Streptomyces coelicolor Secreted protein (SCO0297)

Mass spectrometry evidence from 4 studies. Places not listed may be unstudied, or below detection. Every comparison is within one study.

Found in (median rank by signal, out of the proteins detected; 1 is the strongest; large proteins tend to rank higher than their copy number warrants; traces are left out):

• cultured cells [#1200 of 2000 (4 studies, 800 to 1400)]

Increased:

• Streptomyces coelicolor colonies grown on SFM agar; strain 2H1I vs wild type: 4.2× (n=3)

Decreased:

• Streptomyces coelicolor colonies grown on SFM agar; strain 9H1A vs wild type: quantified only in Wild type (n=3)
• Streptomyces coelicolor colonies grown on SFM agar; strain 9H1B vs wild type: 3.6× (n=3)